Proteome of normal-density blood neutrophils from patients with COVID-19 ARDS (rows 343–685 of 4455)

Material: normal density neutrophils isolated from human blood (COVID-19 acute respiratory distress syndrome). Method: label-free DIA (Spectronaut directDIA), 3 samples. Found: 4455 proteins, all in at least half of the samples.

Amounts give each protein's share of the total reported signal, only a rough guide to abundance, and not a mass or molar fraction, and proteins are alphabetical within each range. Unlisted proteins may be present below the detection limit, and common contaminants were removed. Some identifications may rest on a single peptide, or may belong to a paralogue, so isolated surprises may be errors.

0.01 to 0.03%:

| Symbol | Accession | Protein |
| --- | --- | --- |
| ABCB10 | Q9NRK6 | ATP-binding cassette sub-family B member 10, mitochondrial |
| ACADVL | P49748 | Very long-chain specific acyl-CoA dehydrogenase, mitochondrial |
| ACTN2 | P35609 | Alpha-actinin-2 |
| AGK | Q53H12 | Acylglycerol kinase, mitochondrial |
| AHCY | P23526 | Adenosylhomocysteinase |
| AKR1A1 | P14550 | Aldo-keto reductase family 1 member A1 |
| AMPD3 | Q01432 | AMP deaminase 3 |
| ANXA7 | P20073 | Annexin A7 |
| AP1B1 | Q10567 | AP-1 complex subunit beta-1 |
| APAF1 | O14727 | Apoptotic protease-activating factor 1 |
| APBB1IP | Q7Z5R6 | Amyloid beta A4 precursor protein-binding family B member 1-interacting protein |
| APEH | P13798 | Acylamino-acid-releasing enzyme |
| APEX1 | P27695 | DNA repair nuclease/redox regulator APEX1 |
| ARHGAP1 | Q07960 | Rho GTPase-activating protein 1 |
| ARHGAP25 | P42331 | Rho GTPase-activating protein 25 |
| ARHGAP4 | P98171 | Rho GTPase-activating protein 4 |
| ARL6IP5 | O75915 | PRA1 family protein 3 |
| ARL8B | Q9NVJ2 | ADP-ribosylation factor-like protein 8B |
| ARRB2 | P32121 | Beta-arrestin-2 |
| ASAH1 | Q13510 | Acid ceramidase |
| ATP5PO | P48047 | ATP synthase peripheral stalk subunit OSCP, mitochondrial |
| ATP6V1A | P38606 | V-type proton ATPase catalytic subunit A |
| ATP8A1 | Q9Y2Q0 | Phospholipid-transporting ATPase IA |
| B2M | P61769 | Beta-2-microglobulin |
| BCAP31 | P51572 | B-cell receptor-associated protein 31 |
| BLVRA | P53004 | Biliverdin reductase A |
| CA4 | P22748 | Carbonic anhydrase 4 |
| CAND1 | Q86VP6 | Cullin-associated NEDD8-dissociated protein 1 |
| CAPNS1 | P04632 | Calpain small subunit 1 |
| CASP1 | P29466 | Caspase-1 |
| CBX3 | Q13185 | Chromobox protein homolog 3 |
| CCDC88B | A6NC98 | Coiled-coil domain-containing protein 88B |
| CCT2 | P78371 | T-complex protein 1 subunit beta |
| CCT3 | P49368 | T-complex protein 1 subunit gamma |
| CCT4 | P50991 | T-complex protein 1 subunit delta |
| CCT6A | P40227 | T-complex protein 1 subunit zeta |
| CCT7 | Q99832 | T-complex protein 1 subunit eta |
| CD63 | P08962 | CD63 antigen |
| CKAP4 | Q07065 | Cytoskeleton-associated protein 4 |
| CNN3 | Q15417 | Calponin-3 |
| COPB1 | P53618 | Coatomer subunit beta |
| COPB2 | P35606 | Coatomer subunit beta' |
| CORO1C | Q9ULV4 | Coronin-1C |
| CORO7 | P57737 | Coronin-7 |
| COTL1 | Q14019 | Coactosin-like protein |
| CPNE1 | Q99829 | Copine-1 |
| CPNE2 | Q96FN4 | Copine-2 |
| CRISP3 | P54108 | Cysteine-rich secretory protein 3 |
| CTSS | P25774 | Cathepsin S |
| CYB5R3 | P00387 | NADH-cytochrome b5 reductase 3 |
| DCTN1 | Q14203 | Dynactin subunit 1 |
| DDOST | P39656 | Dolichyl-diphosphooligosaccharide--protein glycosyltransferase 48 kDa subunit |
| DDX17 | Q92841 | Probable ATP-dependent RNA helicase DDX17 |
| DHRS7 | Q9Y394 | Dehydrogenase/reductase SDR family member 7 |
| DIAPH1 | O60610 | Protein diaphanous homolog 1 |
| DOK3 | Q7L591 | Docking protein 3 |
| DSP | P15924 | Desmoplakin |
| EEF1D | P29692 | Elongation factor 1-delta |
| EIF5A | P63241 | Eukaryotic translation initiation factor 5A-1 |
| ELMO1 | Q92556 | Engulfment and cell motility protein 1 |
| EML4 | Q9HC35 | Echinoderm microtubule-associated protein-like 4 |
| ERAP1 | Q9NZ08 | Endoplasmic reticulum aminopeptidase 1 |
| ERO1A | Q96HE7 | ERO1-like protein alpha |
| ERP44 | Q9BS26 | Endoplasmic reticulum resident protein 44 |
| ESD | P10768 | S-formylglutathione hydrolase |
| ETHE1 | O95571 | Persulfide dioxygenase ETHE1, mitochondrial |
| EZR | P15311 | Ezrin |
| FABP5 | Q01469 | Fatty acid-binding protein 5 |
| FCGR3B | O75015 | Low affinity immunoglobulin gamma Fc region receptor III-B |
| FLII | Q13045 | Protein flightless-1 homolog |
| FUBP1 | Q96AE4 | Far upstream element-binding protein 1 |
| GBE1 | Q04446 | 1,4-alpha-glucan-branching enzyme |
| GDI1 | P31150 | Rab GDP dissociation inhibitor alpha |
| GGH | Q92820 | Gamma-glutamyl hydrolase |
| GNB1 | P62873 | Guanine nucleotide-binding protein G(I)/G(S)/G(T) subunit beta-1 |
| GNS | P15586 | N-acetylglucosamine-6-sulfatase |
| GPD2 | P43304 | Glycerol-3-phosphate dehydrogenase, mitochondrial |
| GSR | P00390 | Glutathione reductase, mitochondrial |
| GYS1 | P13807 | Glycogen [starch] synthase, muscle |
| H2AX | P16104 | Histone H2AX |
| H3-4 | Q16695 | Histone H3.1t |
| HK1 | P19367 | Hexokinase-1 |
| HLA-A | P04439 | HLA class I histocompatibility antigen, A alpha chain |
| HLA-C | P10321 | HLA class I histocompatibility antigen, C alpha chain |
| HMGB3 | O15347 | High mobility group protein B3 |
| HNRNPH1 | P31943 | Heterogeneous nuclear ribonucleoprotein H |
| HNRNPUL1 | Q9BUJ2 | Heterogeneous nuclear ribonucleoprotein U-like protein 1 |
| HNRNPUL2 | Q1KMD3 | Heterogeneous nuclear ribonucleoprotein U-like protein 2 |
| HSD17B12 | Q53GQ0 | Very-long-chain 3-oxoacyl-CoA reductase |
| HSD17B4 | P51659 | Peroxisomal multifunctional enzyme type 2 |
| HSPA1L | P34931 | Heat shock 70 kDa protein 1-like |
| HSPA4 | P34932 | Heat shock 70 kDa protein 4 |
| HSPA9 | P38646 | Stress-70 protein, mitochondrial |
| HSPE1 | P61604 | 10 kDa heat shock protein, mitochondrial |
| ICAM3 | P32942 | Intercellular adhesion molecule 3 |
| IDH1 | O75874 | Isocitrate dehydrogenase [NADP] cytoplasmic |
| IFIT1 | P09914 | Antiviral innate immune response effector IFIT1 |
| IGF2R | P11717 | Cation-independent mannose-6-phosphate receptor |
| IGHG1 | P01857 | Immunoglobulin heavy constant gamma 1 |
| IL16 | Q14005 | Pro-interleukin-16 |
| ILF3 | Q12906 | Interleukin enhancer-binding factor 3 |
| ILK | Q13418 | Scaffold protein ILK |
| INPP5D | Q92835 | Phosphatidylinositol 3,4,5-trisphosphate 5-phosphatase 1 |
| KRT19 | P08727 | Keratin, type I cytoskeletal 19 |
| LAMP2 | P13473 | Lysosome-associated membrane glycoprotein 2 |
| LAP3 | P28838 | Cytosol aminopeptidase |
| LILRA3 | Q8N6C8 | Leukocyte immunoglobulin-like receptor subfamily A member 3 |
| LILRB2 | Q8N423 | Leukocyte immunoglobulin-like receptor subfamily B member 2 |
| LMAN2 | Q12907 | Vesicular integral-membrane protein VIP36 |
| LMNB2 | Q03252 | Lamin-B2 |
| LPCAT2 | Q7L5N7 | Lysophosphatidylcholine acyltransferase 2 |
| LYN | P07948 | Tyrosine-protein kinase Lyn |
| MAP2K1 | Q02750 | Dual specificity mitogen-activated protein kinase kinase 1 |
| MAPK1 | P28482 | Mitogen-activated protein kinase 1 |
| MAPK14 | Q16539 | Mitogen-activated protein kinase 14 |
| MAPRE1 | Q15691 | Microtubule-associated protein RP/EB family member 1 |
| MCEMP1 | Q8IX19 | Mast cell-expressed membrane protein 1 |
| ME2 | P23368 | NAD-dependent malic enzyme, mitochondrial |
| MICAL1 | Q8TDZ2 | [F-actin]-monooxygenase MICAL1 |
| MIF | P14174 | Macrophage migration inhibitory factor |
| MLEC | Q14165 | Malectin |
| MS4A3 | Q96HJ5 | Membrane-spanning 4-domains subfamily A member 3 |
| MTHFD1 | P11586 | C-1-tetrahydrofolate synthase, cytoplasmic |
| MX2 | P20592 | Interferon-induced GTP-binding protein Mx2 |
| MYADM | Q96S97 | Myeloid-associated differentiation marker |
| MYH11 | P35749 | Myosin-11 |
| MYH14 | Q7Z406 | Myosin-14 |
| MYO18A | Q92614 | Unconventional myosin-XVIIIa |
| MYO1G | B0I1T2 | Unconventional myosin-Ig |
| NAPRT | Q6XQN6 | Nicotinate phosphoribosyltransferase |
| NBEAL2 | Q6ZNJ1 | Neurobeachin-like protein 2 |
| NCL | P19338 | Nucleolin |
| NHERF1 | O14745 | Na(+)/H(+) exchange regulatory cofactor NHE-RF1 |
| NIBAN1 | Q9BZQ8 | Protein Niban 1 |
| NLRC4 | Q9NPP4 | NLR family CARD domain-containing protein 4 |
| NNT | Q13423 | NAD(P) transhydrogenase, mitochondrial |
| NONO | Q15233 | Non-POU domain-containing octamer-binding protein |
| NPC2 | P61916 | NPC intracellular cholesterol transporter 2 |
| NPEPPS | P55786 | Puromycin-sensitive aminopeptidase |
| NPM1 | P06748 | Nucleophosmin |
| NSF | P46459 | Vesicle-fusing ATPase |
| NUMA1 | Q14980 | Nuclear mitotic apparatus protein 1 |
| OAS2 | P29728 | 2'-5'-oligoadenylate synthase 2 |
| OGDH | Q02218 | 2-oxoglutarate dehydrogenase complex component E1 |
| PABPC1 | P11940 | Polyadenylate-binding protein 1 |
| PAK2 | Q13177 | Serine/threonine-protein kinase PAK 2 |
| PARP14 | Q460N5 | Protein mono-ADP-ribosyltransferase PARP14 |
| PCBP1 | Q15365 | Poly(rC)-binding protein 1 |
| PCBP2 | Q15366 | Poly(rC)-binding protein 2 |
| PCMT1 | P22061 | Protein-L-isoaspartate(D-aspartate) O-methyltransferase |
| PDIA4 | P13667 | Protein disulfide-isomerase A4 |
| PDXK | O00764 | Pyridoxal kinase |
| PFKL | P17858 | ATP-dependent 6-phosphofructokinase, liver type |
| PGM2 | Q96G03 | Phosphopentomutase |
| PHB2 | Q99623 | Prohibitin-2 |
| PIP4P2 | Q8N4L2 | Type 2 phosphatidylinositol 4,5-bisphosphate 4-phosphatase |
| PLCG2 | P16885 | 1-phosphatidylinositol 4,5-bisphosphate phosphodiesterase gamma-2 |
| PLEK | P08567 | Pleckstrin |
| PLS3 | P13797 | Plastin-3 |
| PML | P29590 | Protein PML |
| PPIAL4C | A0A0B4J2A2 | Peptidyl-prolyl cis-trans isomerase A-like 4C |
| PPP1CA | P62136 | Serine/threonine-protein phosphatase PP1-alpha catalytic subunit |
| PPP2R1A | P30153 | Serine/threonine-protein phosphatase 2A 65 kDa regulatory subunit A alpha isoform |
| PRAM1 | Q96QH2 | PML-RARA-regulated adapter molecule 1 |
| PRCP | P42785 | Lysosomal Pro-X carboxypeptidase |
| PREP | P48147 | Prolyl endopeptidase |
| PRKAR1A | P10644 | cAMP-dependent protein kinase type I-alpha regulatory subunit |
| PRKCSH | P14314 | Glucosidase 2 subunit beta |
| PRPF8 | Q6P2Q9 | Pre-mRNA-processing-splicing factor 8 |
| PSMA1 | P25786 | Proteasome subunit alpha type-1 |
| PSMA7 | O14818 | Proteasome subunit alpha type-7 |
| PSMB1 | P20618 | Proteasome subunit beta type-1 |
| PSME2 | Q9UL46 | Proteasome activator complex subunit 2 |
| PTBP1 | P26599 | Polypyrimidine tract-binding protein 1 |
| PTMA | P06454 | Prothymosin alpha |
| PTPRJ | Q12913 | Receptor-type tyrosine-protein phosphatase eta |
| PTX3 | P26022 | Pentraxin-related protein PTX3 |
| PYCARD | Q9ULZ3 | Apoptosis-associated speck-like protein containing a CARD |
| QSOX1 | O00391 | Sulfhydryl oxidase 1 |
| RAB14 | P61106 | Ras-related protein Rab-14 |
| RAB1A | P62820 | Ras-related protein Rab-1A |
| RAB21 | Q9UL25 | Ras-related protein Rab-21 |
| RAB2A | P61019 | Ras-related protein Rab-2A |
| RAB31 | Q13636 | Ras-related protein Rab-31 |
| RAB3D | O95716 | Ras-related protein Rab-3D |
| RAB43 | Q86YS6 | Ras-related protein Rab-43 |
| RAB44 | Q7Z6P3 | Ras-related protein Rab-44 |
| RAB5B | P61020 | Ras-related protein Rab-5B |
| RALB | P11234 | Ras-related protein Ral-B |
| RBMX | P38159 | RNA-binding motif protein, X chromosome |
| RCSD1 | Q6JBY9 | CapZ-interacting protein |
| RNF213 | Q63HN8 | E3 ubiquitin-protein ligase RNF213 |
| RNPEP | Q9H4A4 | Aminopeptidase B |
| RPL19 | P84098 | Large ribosomal subunit protein eL19 |
| RPN2 | P04844 | Dolichyl-diphosphooligosaccharide--protein glycosyltransferase subunit 2 |
| RPS3 | P23396 | Small ribosomal subunit protein uS3 |
| RPS3A | P61247 | Small ribosomal subunit protein eS1 |
| SACM1L | Q9NTJ5 | Phosphatidylinositol-3-phosphatase SAC1 |
| SAMHD1 | Q9Y3Z3 | Deoxynucleoside triphosphate triphosphohydrolase SAMHD1 |
| SCP2 | P22307 | Sterol carrier protein 2 |
| SDCBP | O00560 | Syntenin-1 |
| SEC22B | O75396 | Vesicle-trafficking protein SEC22b |
| SERPINB6 | P35237 | Serpin B6 |
| SIRPA | P78324 | Tyrosine-protein phosphatase non-receptor type substrate 1 |
| SLC25A11 | Q02978 | Mitochondrial 2-oxoglutarate/malate carrier protein |
| SLC25A3 | Q00325 | Solute carrier family 25 member 3 |
| SLC25A5 | P05141 | ADP/ATP translocase 2 |
| SLC2A3 | P11169 | Solute carrier family 2, facilitated glucose transporter member 3 |
| SMC1A | Q14683 | Structural maintenance of chromosomes protein 1A |
| SMC3 | Q9UQE7 | Structural maintenance of chromosomes protein 3 |
| SMCHD1 | A6NHR9 | Structural maintenance of chromosomes flexible hinge domain-containing protein 1 |
| SNRPD3 | P62318 | Small nuclear ribonucleoprotein Sm D3 |
| SORL1 | Q92673 | Sortilin-related receptor |
| SRSF1 | Q07955 | Serine/arginine-rich splicing factor 1 |
| SRSF3 | P84103 | Serine/arginine-rich splicing factor 3 |
| STAT3 | P40763 | Signal transducer and activator of transcription 3 |
| STIP1 | P31948 | Stress-induced-phosphoprotein 1 |
| STK4 | Q13043 | Serine/threonine-protein kinase 4 |
| SYNCRIP | O60506 | Heterogeneous nuclear ribonucleoprotein Q |
| TAPBP | O15533 | Tapasin |
| TCIRG1 | Q13488 | V-type proton ATPase 116 kDa subunit a 3 |
| TCN1 | P20061 | Transcobalamin-1 |
| TCP1 | P17987 | T-complex protein 1 subunit alpha |
| THOP1 | P52888 | Thimet oligopeptidase |
| TMOD3 | Q9NYL9 | Tropomodulin-3 |
| TRRAP | Q9Y4A5 | Transformation/transcription domain-associated protein |
| TSPO | P30536 | Translocator protein |
| TUBA3C/TUBA3D | P0DPH7 | Tubulin alpha-3C chain |
| TUBB4A | P04350 | Tubulin beta-4A chain |
| TUBB6 | Q9BUF5 | Tubulin beta-6 chain |
| TUFM | P49411 | Elongation factor Tu, mitochondrial |
| TWF2 | Q6IBS0 | Twinfilin-2 |
| TYMP | P19971 | Thymidine phosphorylase |
| UBE2N | P61088 | Ubiquitin-conjugating enzyme E2 N |
| UGGT1 | Q9NYU2 | UDP-glucose:glycoprotein glucosyltransferase 1 |
| VAPA | Q9P0L0 | Vesicle-associated membrane protein-associated protein A |
| VPS35 | Q96QK1 | Vacuolar protein sorting-associated protein 35 |
| WAS | P42768 | Actin nucleation-promoting factor WAS |
| WIPF1 | O43516 | WAS/WASL-interacting protein family member 1 |
| XPO1 | O14980 | Exportin-1 |
| YWHAE | P62258 | 14-3-3 protein epsilon |

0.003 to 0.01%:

| Gene | Accession | Protein |
| --- | --- | --- |
| ACOX1 | Q15067 | Peroxisomal acyl-coenzyme A oxidase 1 |
| ADD1 | P35611 | Alpha-adducin |
| ADD3 | Q9UEY8 | Gamma-adducin |
| AGL | P35573 | Glycogen debranching enzyme |
| ALDH2 | P05091 | Aldehyde dehydrogenase, mitochondrial |
| ALDOC | P09972 | Fructose-bisphosphate aldolase C |
| AP1G1 | O43747 | AP-1 complex subunit gamma-1 |
| ARAP1 | Q96P48 | Arf-GAP with Rho-GAP domain, ANK repeat and PH domain-containing protein 1 |
| ARCN1 | P48444 | Coatomer subunit delta |
| ARHGAP45 | Q92619 | Rho GTPase-activating protein 45 |
| ARHGAP9 | Q9BRR9 | Rho GTPase-activating protein 9 |
| CALM1/CALM2/CALM3 | P0DP23 | Calmodulin-1 |
| CAST | P20810 | Calpastatin |
| CCT5 | P48643 | T-complex protein 1 subunit epsilon |
| CFP | P27918 | Properdin |
| COMT | P21964 | Catechol O-methyltransferase |
| COX4I1 | P13073 | Cytochrome c oxidase subunit 4 isoform 1, mitochondrial |
| CPPED1 | Q9BRF8 | Serine/threonine-protein phosphatase CPPED1 |
| CTSZ | Q9UBR2 | Cathepsin Z |
| CYFIP2 | Q96F07 | Cytoplasmic FMR1-interacting protein 2 |
| DARS1 | P14868 | Aspartate--tRNA ligase, cytoplasmic |
| DDX39B | Q13838 | Spliceosome RNA helicase DDX39B |
| DES | P17661 | Desmin |
| DHX15 | O43143 | ATP-dependent RNA helicase DHX15 |
| EPRS1 | P07814 | Bifunctional glutamate/proline--tRNA ligase |
| ESYT1 | Q9BSJ8 | Extended synaptotagmin-1 |
| FGD3 | Q5JSP0 | FYVE, RhoGEF and PH domain-containing protein 3 |
| GBP2 | P32456 | Guanylate-binding protein 2 |
| GNAI3 | P08754 | Guanine nucleotide-binding protein G(i) subunit alpha-3 |
| GOT2 | P00505 | Aspartate aminotransferase, mitochondrial |
| GRK2 | P25098 | Beta-adrenergic receptor kinase 1 |
| H2AC18 | Q6FI13 | Histone H2A type 2-A |
| H6PD | O95479 | GDH/6PGL endoplasmic bifunctional protein |
| HNRNPF | P52597 | Heterogeneous nuclear ribonucleoprotein F |
| HNRNPH3 | P31942 | Heterogeneous nuclear ribonucleoprotein H3 |
| HPRT1 | P00492 | Hypoxanthine-guanine phosphoribosyltransferase |
| HYOU1 | Q9Y4L1 | Hypoxia up-regulated protein 1 |
| IDE | P14735 | Insulin-degrading enzyme |
| IDH3B | O43837 | Isocitrate dehydrogenase [NAD] subunit beta, mitochondrial |
| IFIT2 | P09913 | Interferon-induced protein with tetratricopeptide repeats 2 |
| IFIT3 | O14879 | Interferon-induced protein with tetratricopeptide repeats 3 |
| ILF2 | Q12905 | Interleukin enhancer-binding factor 2 |
| IMPDH2 | P12268 | Inosine-5'-monophosphate dehydrogenase 2 |
| ISG15 | P05161 | Ubiquitin-like protein ISG15 |
| KHSRP | Q92945 | Far upstream element-binding protein 2 |
| LAMTOR1 | Q6IAA8 | Ragulator complex protein LAMTOR1 |
| LGALS3 | P17931 | Galectin-3 |
| LRRK2 | Q5S007 | Leucine-rich repeat serine/threonine-protein kinase 2 |
| MBOAT7 | Q96N66 | Membrane-bound acylglycerophosphatidylinositol O-acyltransferase MBOAT7 |
| NCKAP1L | P55160 | Nck-associated protein 1-like |
| ORM1 | P02763 | Alpha-1-acid glycoprotein 1 |
| PEBP1 | P30086 | Phosphatidylethanolamine-binding protein 1 |
| PGLS | O95336 | 6-phosphogluconolactonase |
| PHB1 | P35232 | Prohibitin 1 |
| PPP1R12A | O14974 | Protein phosphatase 1 regulatory subunit 12A |
| PRDX1 | Q06830 | Peroxiredoxin-1 |
| PRPS1 | P60891 | Ribose-phosphate pyrophosphokinase 1 |
| PRSS57 | Q6UWY2 | Serine protease 57 |
| PSMA2 | P25787 | Proteasome subunit alpha type-2 |
| PSMA4 | P25789 | Proteasome subunit alpha type-4 |
| PSMA6 | P60900 | Proteasome subunit alpha type-6 |
| PTGES3 | Q15185 | Prostaglandin E synthase 3 |
| PTK2B | Q14289 | Protein-tyrosine kinase 2-beta |
| RAB18 | Q9NP72 | Ras-related protein Rab-18 |
| RAB1B | Q9H0U4 | Ras-related protein Rab-1B |
| RAB26 | Q9ULW5 | Ras-related protein Rab-26 |
| RAB32 | Q13637 | Ras-related protein Rab-32 |
| RAB6A | P20340 | Ras-related protein Rab-6A |
| RAB8A | P61006 | Ras-related protein Rab-8A |
| RP2 | O75695 | Protein XRP2 |
| RPL7 | P18124 | Large ribosomal subunit protein uL30 |
| RPL7A | P62424 | Large ribosomal subunit protein eL8 |
| RPLP0 | P05388 | Large ribosomal subunit protein uL10 |
| RPS18 | P62269 | Small ribosomal subunit protein uS13 |
| RPS4X | P62701 | Small ribosomal subunit protein eS4, X isoform |
| RPS8 | P62241 | Small ribosomal subunit protein eS8 |
| S100P | P25815 | Protein S100-P |
| SF3B1 | O75533 | Splicing factor 3B subunit 1 |
| SF3B2 | Q13435 | Splicing factor 3B subunit 2 |
| SF3B3 | Q15393 | Splicing factor 3B subunit 3 |
| SH3BGRL3 | Q9H299 | SH3 domain-binding glutamic acid-rich-like protein 3 |
| SH3KBP1 | Q96B97 | SH3 domain-containing kinase-binding protein 1 |
| SKAP2 | O75563 | Src kinase-associated phosphoprotein 2 |
| SLC25A24 | Q6NUK1 | Mitochondrial adenyl nucleotide antiporter SLC25A24 |
| SNRNP200 | O75643 | U5 small nuclear ribonucleoprotein 200 kDa helicase |
| SNRPD2 | P62316 | Small nuclear ribonucleoprotein Sm D2 |
| SRSF7 | Q16629 | Serine/arginine-rich splicing factor 7 |
| STAT5B | P51692 | Signal transducer and activator of transcription 5B |
| STK10 | O94804 | Serine/threonine-protein kinase 10 |
| SUN2 | Q9UH99 | SUN domain-containing protein 2 |
| TAP1 | Q03518 | Antigen peptide transporter 1 |
| TBCA | O75347 | Tubulin-specific chaperone A |
| TMX1 | Q9H3N1 | Thioredoxin-related transmembrane protein 1 |
| TOP1 | P11387 | DNA topoisomerase 1 |
| TRAPPC5 | Q8IUR0 | Trafficking protein particle complex subunit 5 |
| VAV1 | P15498 | Proto-oncogene vav |
| VDAC2 | P45880 | Non-selective voltage-gated ion channel VDAC2 |
| VDAC3 | Q9Y277 | Non-selective voltage-gated ion channel VDAC3 |
| VPS29 | Q9UBQ0 | Vacuolar protein sorting-associated protein 29 |
| VPS4B | O75351 | Vacuolar protein sorting-associated protein 4B |
| WARS1 | P23381 | Tryptophan--tRNA ligase, cytoplasmic |
| YWHAG | P61981 | 14-3-3 protein gamma |